Homo sapiens A0A5C2G3L5 IGL c2027_light_IGLV1-40_IGLJ3

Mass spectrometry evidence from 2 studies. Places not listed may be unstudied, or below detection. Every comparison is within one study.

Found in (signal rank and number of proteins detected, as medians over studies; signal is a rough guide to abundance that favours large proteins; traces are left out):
• breast — no. 970 of 7300 (1 study)
• interventricular septum — no. 3500 of 5400 (1 study)

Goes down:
• surgically resected breast tissue from patients with triple-negative breast cancer | triple-negative breast tumor vs matched adjacent non-tumor tissue | 5.3× (n=9)